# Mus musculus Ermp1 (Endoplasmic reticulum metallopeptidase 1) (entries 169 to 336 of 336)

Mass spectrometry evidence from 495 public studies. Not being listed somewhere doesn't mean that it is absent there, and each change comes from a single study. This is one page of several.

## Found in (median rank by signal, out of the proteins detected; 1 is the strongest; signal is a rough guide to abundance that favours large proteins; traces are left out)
- cecum — rank 2100 of 4200 (1 study)
- liver — rank 2400 of 5400 (56 studies, middle half 2100 to 2800)
- BV-2 cells — rank 2600 of 6200 (3 studies, 2200 to 3200)
- oocytes — rank 2000 of 3700 (3 studies, 1300 to 2700)
- B16-F10 cells — rank 2800 of 7400 (1 study)
- MPC3 cells — rank 1700 of 2500 (1 study)
- back skin — rank 2000 of 3600 (1 study)
- skin fibroblasts — rank 2400 of 5400 (1 study)
- NCU10K cells — rank 2000 of 3600 (1 study)
- testis — rank 2700 of 6600 (6 studies, 2100 to 6000)
- oocytes and preimplantation embryos — rank 1700 of 2600 (1 study)
- head — rank 2600 of 5800 (1 study)
- lung — rank 2700 of 6300 (13 studies, middle half 2300 to 3200)
- nucleus pulposus — rank 2200 of 4300 (1 study)
- blood progenitor cells — rank 3100 of 8300 (1 study)
- mixed forebrain culture — rank 2000 of 3300 (1 study)
- peritoneal mast cells — rank 2300 of 4700 (1 study)
- pancreatic cancer organoids — rank 2400 of 5100 (1 study)
- mIMCD-3 cells — rank 2400 of 5100 (2 studies, 2100 to 2700)
- corpus callosum — rank 2500 of 5100 (2 studies, 2400 to 2500)
- naive CD8+ T cells — rank 2400 of 4700 (2 studies, 1800 to 3000)
- peritoneal exudate cells — rank 2400 of 4700 (1 study)
- cortical thymic epithelial cells — rank 1900 of 2900 (1 study)
- blood basophils — rank 2200 of 3700 (1 study)
- quadriceps muscle — rank 2500 of 4700 (2 studies, 1900 to 3100)
- prostate — rank 2000 of 3100 (2 studies, 1900 to 2200)
- posterior presomitic mesoderm — rank 3100 of 7400 (1 study)
- hippocampus — rank 2800 of 5700 (18 studies, middle half 2600 to 3100)
- aorta — rank 2400 of 4400 (3 studies, 1200 to 2500)
- intestine — rank 2900 of 6000 (4 studies, 820 to 4500)
- heart — rank 2900 of 6000 (5 studies, 1800 to 4800)
- retina — rank 2900 of 6100 (5 studies, 2400 to 4100)
- lung fibroblasts — rank 3100 of 7100 (1 study)
- 3T3-L1 adipocytes — rank 2000 of 3000 (1 study)
- CGR8 cells — rank 2900 of 6000 (1 study)
- cortical GFP-negative cells — rank 2500 of 4700 (1 study)
- pancreas — rank 3200 of 7400 (2 studies, 3100 to 3400)
- cultured hippocampal neurons — rank 2500 of 4400 (1 study)
- KPK cells — rank 2300 of 3700 (1 study)
- circle of Willis — rank 2400 of 4000 (1 study)
- Pfa1 cells — rank 2400 of 4100 (1 study)
- brain — rank 3000 of 6000 (26 studies, middle half 2500 to 3500)
- submandibular gland — rank 2400 of 3900 (1 study)
- sublingual gland — rank 2400 of 3900 (1 study)
- blastocyst — rank 2600 of 4400 (3 studies, 2000 to 2700)
- cerebral cortex — rank 3200 of 6600 (9 studies, middle half 2900 to 3800)
- anterior presomitic mesoderm — rank 3400 of 7500 (1 study)
- somites — rank 3400 of 7500 (1 study)
- diaphragm — rank 3100 of 6100 (1 study)
- lung tumor — rank 2900 of 5500 (1 study)
- Th17 cells — rank 3100 of 6000 (1 study)
- γδT17 cells — rank 3200 of 6100 (1 study)
- mast cells — rank 3300 of 6600 (1 study)
- alveolar type 2 cells — rank 2500 of 3700 (1 study)
- bone marrow monocytes — rank 2700 of 4100 (1 study)
- gastrocnemius muscle — rank 2900 of 4700 (2 studies, 2600 to 3200)
- large intestine — rank 3700 of 7300 (1 study)
- striatum — rank 3200 of 5400 (6 studies, 2900 to 3600)
- prefrontal cortex — rank 3400 of 6200 (3 studies, 3300 to 3400)
- bone marrow pro/pre-B cells — rank 2800 of 4200 (1 study)
- skeletal muscle — rank 3000 of 4600 (5 studies, 2100 to 4000)
- cultured microglia — rank 3700 of 7000 (1 study)
- lymph node T cells — rank 3800 of 7000 (1 study)
- immortalized bone marrow-derived macrophages — rank 3500 of 5700 (2 studies, 3300 to 3700)
- B16 cells — rank 3500 of 5600 (1 study)
- midbrain — rank 3300 of 5100 (1 study)
- left ventricle — rank 3300 of 4800 (3 studies, 3000 to 3700)
- lung adenocarcinoma cells — rank 3600 of 5500 (1 study)
- embryo head — rank 5000 of 7400 (1 study)

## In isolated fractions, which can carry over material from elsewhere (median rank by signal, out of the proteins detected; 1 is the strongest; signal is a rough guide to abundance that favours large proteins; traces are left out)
- adipocytes, extracellular vesicles — rank 63 of 1800 (1 study)
- urinary bladder, integral membranes — rank 120 of 1800 (1 study)
- small intestinal epithelial cells, membranes — rank 420 of 6400 (1 study)
- testis, extracellular vesicles — rank 120 of 500 (1 study)
- B16-F10 cells, protein aggregates — rank 250 of 1400 (1 study)
- intestine, integral membranes — rank 320 of 1900 (1 study)
- spleen, integral membranes — rank 350 of 2200 (1 study)
- bone marrow, membranes — rank 760 of 8500 (1 study)
- embryonic stem cells, cell surface — rank 270 of 1000 (1 study)
- mesothelial cells, membranes — rank 720 of 6000 (1 study)
- lung, extracellular vesicles — rank 620 of 2600 (1 study)
- J774 macrophages, light membranes — rank 690 of 3100 (1 study)
- brain, extracellular vesicles — rank 590 of 2100 (1 study)
- lung, integral membranes — rank 650 of 2200 (1 study)
- brown adipocytes, mitochondria — rank 800 of 3200 (1 study)
- gonadal white adipocytes, culture medium — rank 1200 of 6900 (1 study)
- brain, membranes — rank 1000 of 4300 (2 studies, 940 to 1100)
- C2C12 cells, cytoplasm — rank 1800 of 6900 (1 study)

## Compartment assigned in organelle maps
- endoplasmic reticulum — cortical neurons, primary neurons, kidney, liver
- endoplasmic reticulum and golgi apparatus — E14TG2a cells

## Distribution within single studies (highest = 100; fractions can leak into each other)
- lung 100, kidney 79, spleen 44, thymus 29
- gonadal adipose tissue 100, stomach 90, subcutaneous white adipose tissue 77, spleen 36, down to kidney 10
- dorsal root ganglion 100, paw skin 69, dorsal spinal cord 56, sciatic nerve 39
- fractions of neural stem cells: nucleus 100, whole 79, cytosol 15
- fractions of 4T1 cells: 2800 g pellet 100, motile vesicles 73, blebbisomes 32, large extracellular vesicles 26, down to small extracellular vesicles 4

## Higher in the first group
- myelin purified from brains of mice; Fa2h knockout vs wild type, at 13 months of age: 1.4× (n=3)
- C2C12 mouse myoblast cells; Zbed6 knockout vs wild type: 2.3×
- C2C12 mouse myotubes; sorafenib vs DMSO: 1.6× (n=3)
- primary CD4+ T cells from mice transduced with an empty vector; CD3/CD28 activation for 24 h vs non-stimulated, empty vector: 1.6× (n=4)
- primary CD4+ T cells from mice transduced with an empty vector; CD3/CD28 activation for 48 h vs non-stimulated, empty vector: 1.6× (n=4)
- mouse embryonic fibroblasts and early iPSC colonies during reprogramming with Yamanaka factors; CYLD-deficient vs wild-type, day 3 of reprogramming: 1.5× (n=3)
- mouse embryonic fibroblasts and early iPSC colonies during reprogramming with Yamanaka factors; CYLD-deficient vs wild-type, day 4 of reprogramming: 2× (n=3)
- immortalized mouse embryonic fibroblasts; Clpp knockout vs control, both with non-targeting siRNA: quantified only in CLPP KO (n=3)
- mouse embryonic stem cells (E14TG2a) differentiated towards epiblast-like cells; 24 h of epiblast-like cell induction vs untreated: 1.8× (n=4)
- mouse embryonic stem cells (E14TG2a) differentiated towards epiblast-like cells; 48 h of epiblast-like cell induction vs untreated: 1.8× (n=4)
- mouse E14Tg2a embryonic stem cells; epiblast-like stem cells (72 h) vs 2iL ground state: 1.6× (n=3)
- mouse E14Tg2a embryonic stem cells; 2iL to serum/LIF for 1 day vs 2iL: 1.5× (n=3)
- mouse E14Tg2a embryonic stem cells; 2iL to serum/LIF for 3 days vs 2iL: 1.7× (n=3)
- mouse E14Tg2a embryonic stem cells; CHIR99021 only (PD0325901 withdrawn) for 3 days vs 2iL: 1.7× (n=3)
- kidney of adult mice; unilateral ureteral obstruction vs sham operation: 5.3× (n=5)
- Slc33a1 knockout KPK mouse lung cancer cells; Slc33a1 knockout with empty vector vs Slc33a1 cDNA add-back: 1.5× (n=3)
- mitochondria isolated from liver of adult C3H/HeJ mice; DEN-induced tumor vs saline-treated liver: 2.3× (n=8)
- mitochondria isolated from liver of adult C3H/HeJ mice; DEN-induced tumor vs nontumor tissue of DEN-treated mice: 3.7× (n=9)
- liver of C57BL/6N-background mice; Apc/Smad4 intestinal cancer cachexia vs wild-type littermates, females: 1.4× (n=2)
- liver of C57BL/6N-background mice; Apc/Smad4 intestinal cancer cachexia vs wild-type littermates, males: 1.8× (n=2)
- livers of adult female mice after 24 h fasting; hepatocyte Tsc1 knockout with RagA GTP vs wild type: 1.9× (n=4)
- liver of female Lal-/- (lysosomal acid lipase-deficient) mice; lanifibranor (30 mg/kg, 21 days) vs vehicle: 2× (n=4)
- peptidisc membrane protein library from liver of mice; high-fat diet with ethanol in drinking water vs untreated: 2.7× (n=3)
- liver of mice; liver-specific Lonp1 knockout vs wild type: 2.5× (n=3)
- cytoplasmic fraction of livers from 3-month-old C57BL/6 mice; hepatocyte-specific Atg7 knockout vs control: 5.3×
- cytoplasmic fraction of livers from 3-month-old C57BL/6 mice; hepatocyte Atg7 knockout with p62 S351A vs control: 4.3×
- cytoplasmic fraction of livers from 3-month-old C57BL/6 mice; hepatocyte Atg7 knockout with p62 T352A vs control: 3.3×
- liver of adult male mice; fast food-mimicking diet vs low-fat diet, both at 22 °C for 24 weeks: 1.8× (n=6)
- liver of mice; high-fat diet vs normal chow diet: 1.6× (n=8)
- matrix vesicles isolated from extracellular matrix of MC3T3-E1 mouse osteoblast cultures; day 21 vs day 7 of osteogenic differentiation: 1.6× (n=3)
- NIH3T3 mouse fibroblast stable clones expressing human Erk1; Erk1 R84H vs wild-type Erk1, day 1: 1.8× (n=3)
- NIH3T3 mouse fibroblast stable clones expressing human Erk1; Erk1 R84H vs wild-type Erk1, day 3: 1.8× (n=3)
- oocytes isolated from mouse ovaries; postnatal day 21 vs day 15: 2.1× (n=6)
- subcutaneous white adipose tissue of adult male C57BL/6 mice; high-fat diet vs control diet: 1.9× (n=6)
- murine T cells; hypoxia vs normoxia, wild type: 1.7× (n=4)
- testes of adult mice; Mov10l1 conditional knockout vs littermate control: 3.9× (n=5)

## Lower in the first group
- adipocyte-derived extracellular vesicles from epididymal white adipose tissue of male C57BL/6J mice, isolated by size-exclusion chromatography; obese vs lean mice, SEC-isolated AdEVs: 1.8× (n=4)
- B cells purified from lymph nodes of adult C57BL/6 mice; anti-CD40 + IL-4 (40 h) vs naive: 1.8× (n=3)
- B cells purified from lymph nodes of adult C57BL/6 mice; anti-IgM (40 h) vs naive: 1.6× (n=3)
- B cells purified from lymph nodes of adult C57BL/6 mice; anti-IgM + anti-CD40 (40 h) vs naive: 1.6× (n=3)
- B cells purified from lymph nodes of adult C57BL/6 mice; anti-IgM + anti-CD40 + IL-4 (40 h) vs naive: 1.9× (n=3)
- B cells purified from lymph nodes of adult C57BL/6 mice; anti-IgM + IL-4 (40 h) vs naive: 2.1× (n=3)
- anti-CD3-activated CD8 T cells from spleens of OT-I/Cas9 mice, expanded in culture; Tmed10 knockout vs non-targeting control sgRNA: 1.9× (n=6)
- CD8+ T cells from wild-type mice; CD3/CD28 stimulation for 48 h vs not stimulated, Foxk1 knockout: 1.8× (n=4)
- epididymal visceral white adipose tissue of mice; 8 weeks high-fat diet vs 8 weeks regular chow: 5.1× (n=5)
- epididymal visceral white adipose tissue of mice; 4 weeks high-fat diet then 4 weeks chow vs 8 weeks regular chow: 6.5× (n=5)
- gastrocnemius muscle of adult male mice; COX10 knockout vs wild type: 3.1× (n=3)
- mouse embryonic stem cell-derived gastruloids; 96 h vs 0 h: 1.5× (n=3)
- leukemia stem cell-enriched GFP+Kit+ bone marrow cells from mice transplanted with LSK cells transduced with an oncogene; AML1-ETO-driven vs MLL-AF9-driven leukemia: 2.6× (n=4)
- liver of male C57BL/6J mice; cold (5 °C) vs thermoneutral (30 °C), 3 weeks: 1.6× (n=8)
- cytoplasmic fraction of livers from 3-month-old C57BL/6 mice; p62 T352A knock-in vs p62 wild type, both with hepatocyte Atg7 knockout: 1.8×
- liver of mice; long-acting glucagon analogue vs vehicle, chow diet: 2.2× (n=4)
- mouse NIH-3T3 fibroblasts; valinomycin vs vehicle: 5.8× (n=3)
- primary myoblasts isolated from mouse gastrocnemius muscle and expanded in culture; ERK inhibitor (24 h) vs DMSO: 2.1× (n=3)
- superior mesenteric artery of 14-week-old mice; smooth muscle-specific LRP1 knockout vs wild type: 3.2× (n=4)
- tears of adult female mice; corneal abrasion (18 h) vs basal, in Pax6+/+ mice: 1.5× (n=5)

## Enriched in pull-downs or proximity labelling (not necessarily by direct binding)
- streptavidin pull-downs of biotinylated proteins from isolated cortical blood vessels of adult mice with astrocyte-specific AAV expression; astrocyte TurboID endfoot pull-down vs tdTomato control pull-down, both LPS-injected: quantified only in TurboID LPS (n=3)
- streptavidin pull-downs of V5-FZD4-BioID from mouse bEnd.3 brain endothelial cells vs streptavidin pull-downs of GFP-BioID from mouse bEnd.3 brain endothelial cells; FZD4-BioID pull-down vs GFP-BioID pull-down: 2.8× (n=2)
- streptavidin pull-downs from L3-L5 dorsal root ganglia of adult mice fed biotin water; Advillin-Cre TurboID vs Cre-negative control, both given biotin water: 5.9× (n=8)
- streptavidin pull-downs of mitochondrial proximity-labeled proteins from dissociated kidney cells of healthy C57BL/6 mice; photocatalyst CAT-S labeling vs no-catalyst control: 2× (n=3)

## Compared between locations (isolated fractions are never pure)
- extracellular vesicles from mouse 4T1 breast cancer cells; MoVes vs small EVs: 22× higher (n=3)
- extracellular vesicles from mouse 4T1 breast cancer cells; MoVes vs large EVs: 2.5× higher (n=3)
- Mus musculus; brain capillary fraction vs whole brain lysate: 2.3× higher (n=4)
- Mus musculus; isolated brain endothelial cells vs full brain tissue: 2.8× higher (n=4)
- Mus musculus; GFP-positive interneurons vs GFP-negative cells, both from sham mice: 1.8× higher (n=6)
- Mus musculus; dentate gyrus granule cells vs CA pyramidal cells: 4× higher (n=2)
- Mus musculus; dorsal spinal cord vs dorsal root ganglia: 1.7× lower (n=6)
- Mus musculus; kidney vs brain: 1.3× higher (n=2)
- hepatocytes sorted by CD73 and E-cadherin from mouse liver; lobule layer 8 vs lobule layer 1: 11× lower (n=5)
- mouse neural stem cells; nucleus vs cytosol: 6× higher (n=4)
- soleus muscle of mice, dissected into parts; tendon vs central muscle: quantified only in tendon (n=4)
- soleus muscle of mice, dissected into parts; tendon vs muscle-tendon junction: quantified only in tendon (n=4)
- Mus musculus; thymus vs spleen: 1.7× lower (n=3)

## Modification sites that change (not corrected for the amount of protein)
- S4 phosphorylation (Q3UVK0): ULK1/ULK2 double knockout mouse embryonic fibroblasts; human ULK1 re-expression vs vector control, both starved in HBSS: 17× higher (n=5)